Title: Large ribosomal subunit protein bL25 (rplY), Bacteroides thetaiotaomicron [Q89YZ1]

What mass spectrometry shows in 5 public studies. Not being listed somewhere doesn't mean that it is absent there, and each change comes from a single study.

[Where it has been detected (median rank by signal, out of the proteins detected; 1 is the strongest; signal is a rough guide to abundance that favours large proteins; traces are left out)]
- cultured cells: #160 of 1900 (4 studies, 56 to 390)
- cultured cells (Bacteroides thetaiotaomicron with Agathobacter rectalis): #170 of 2000 (1 study)

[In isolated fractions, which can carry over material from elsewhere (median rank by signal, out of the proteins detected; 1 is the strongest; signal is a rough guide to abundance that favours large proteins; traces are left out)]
- cultured cells, membranes: #120 of 3200 (1 study)